## Chlorocebus sabaeus Insulin like growth factor 2 receptor (IGF2R) [A0A0D9RIZ6]

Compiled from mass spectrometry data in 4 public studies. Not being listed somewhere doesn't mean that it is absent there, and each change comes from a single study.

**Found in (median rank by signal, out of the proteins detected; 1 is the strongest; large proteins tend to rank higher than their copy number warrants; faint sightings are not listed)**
  Vero E6 cells | #400 of 5100 (2 studies, 310 to 480)
  Vero E6 cells (Chlorocebus sabaeus with Severe acute respiratory syndrome coronavirus 2) | #440 of 4400 (3 studies, 370 to 1500)
  COS-7 cells | #1300 of 7900 (1 study)